# DG 32:4

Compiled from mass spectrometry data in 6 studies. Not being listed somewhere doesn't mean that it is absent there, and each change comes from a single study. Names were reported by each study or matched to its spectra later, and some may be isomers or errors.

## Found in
skeletal muscle (Danio rerio) | 1 study
liver (Homo sapiens) | 1 study
sciatic nerve (Mus musculus) | 1 study
epididymal adipose tissue (Mus musculus) | 1 study
inguinal adipose tissue (Mus musculus) | 1 study
perigonadal adipose tissue (Mus musculus) | 1 study
colon (Rattus norvegicus) | 1 study
intestinal neoplasm (Rattus norvegicus) | 1 study